**ctc-2 – Cytochrome c oxidase subunit 2 in Caenorhabditis elegans**

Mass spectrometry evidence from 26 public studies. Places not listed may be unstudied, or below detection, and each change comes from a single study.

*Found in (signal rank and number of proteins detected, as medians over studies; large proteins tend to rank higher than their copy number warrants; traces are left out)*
whole body: #270 of 5100 (7 studies, 100 to 490)
adult worm: #220 of 2100 (1 study)
L4 larva: #430 of 3800 (2 studies, 160 to 710)
whole organism: #500 of 4500 (5 studies, 170 to 1400)
intestine: #370 of 2100 (1 study)
whole body (Caenorhabditis elegans with Salmonella enterica): #160 of 320 (1 study)
whole animal: #910 of 5000 (3 studies, 510 to 2400)
gonad: #670 of 2500 (1 study)
dauer larva: #870 of 3100 (1 study)
gravid adult: #1200 of 3400 (1 study)
whole worm: #790 of 1400 (1 study)
young adult: #1200 of 3200 (2 studies, 570 to 1800)
larva: #1300 of 3300 (1 study)

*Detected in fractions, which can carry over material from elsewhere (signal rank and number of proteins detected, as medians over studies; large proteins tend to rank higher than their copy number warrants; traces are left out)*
L4 larva, mitochondria: #140 of 5900 (1 study)
whole-animal lysate, insoluble fraction: #260 of 2700 (1 study)
whole animal, polysomes: #480 of 2900 (1 study)
whole animal, insoluble fraction: #650 of 3900 (1 study)

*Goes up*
urolithin A vs untreated — whole wild-type Caenorhabditis elegans nematodes — 2.4x (n=3)

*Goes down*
adult day 10 vs adult day 1 — single whole adult Caenorhabditis elegans worms — 1.8x (n=10)
L3 larvae (exiting dauer) vs dauer larvae — whole daf-2(e1370) mutant Caenorhabditis elegans larvae — 2.2x (n=3)
added Sip1 vs no added chaperone — soluble fraction of lysate from non-synchronized hsp-17 deletion Caenorhabditis elegans heated at 37 °C — 1.8x (n=4)
added Sip1 vs no added chaperone — insoluble fraction of lysate from non-synchronized hsp-17 deletion Caenorhabditis elegans heated at 37 °C — 3.8x (n=4)
day 5 vs day 1 of adulthood, wild type — whole adult C. elegans worms — 2x (n=4)

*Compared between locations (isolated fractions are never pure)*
gonad vs intestine, single-worm tissue — Caenorhabditis elegans — 2.8x lower (n=6)
gonad vs intestine, tissue pooled from five worms — Caenorhabditis elegans — 3.8x lower (n=4)
gonad vs intestine — Caenorhabditis elegans — 3.1x lower (n=3)